Bos taurus GYG1 (Glycogenin 1)

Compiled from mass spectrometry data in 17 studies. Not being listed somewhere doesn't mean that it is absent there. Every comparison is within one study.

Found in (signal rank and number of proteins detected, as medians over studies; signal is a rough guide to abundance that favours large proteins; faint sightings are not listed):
  longissimus thoracis muscle; rank 140 of 600 (1 study)
  skeletal muscle; rank 180 of 940 (1 study)
  oocytes; rank 170 of 840 (1 study)
  vitreous humor; rank 430 of 1200 (1 study)
  4-6 cell embryo; rank 520 of 1600 (1 study)
  embryo; rank 560 of 1700 (1 study)
  submandibular gland; rank 800 of 3100 (1 study)
  8-12 cell embryo; rank 620 of 1600 (1 study)
  testis; rank 1200 of 4400 (1 study)
  blastocyst; rank 930 of 2300 (1 study)
  granulosa cells; rank 1300 of 4100 (1 study)
  anterior pituitary; rank 1500 of 3800 (1 study)
  corpus luteum; rank 1100 of 1700 (1 study)
  myoblasts; rank 2000 of 4800 (1 study)
  arcuate nucleus; rank 2100 of 4300 (1 study)
  kidney; rank 2500 of 5200 (1 study)
  rumen epithelium; rank 2000 of 3000 (1 study)

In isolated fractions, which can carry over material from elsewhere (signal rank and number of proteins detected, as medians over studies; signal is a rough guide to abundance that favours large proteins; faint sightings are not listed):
  vitreous humor, extracellular vesicles; rank 170 of 970 (1 study)

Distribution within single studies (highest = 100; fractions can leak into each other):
  ovarian cortex decellularized extracellular matrix 100, oviduct decellularized extracellular matrix 86, ovarian medulla decellularized extracellular matrix 81, endometrium decellularized extracellular matrix 27

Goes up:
  estrous cycle day 8-12 vs day 5-7 [corpus luteum of German Fleckvieh dairy cows]: 2.3-fold (n=8)
  conventional differentiation medium vs undifferentiated myoblasts in myoblast medium [primary bovine myoblast lines derived from skeletal muscle and expanded in culture]: 2-fold (n=2)

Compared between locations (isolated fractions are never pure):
  endometrium vs oviduct [Bos taurus decellularized extracellular matrix]: 2.7-fold lower (n=10)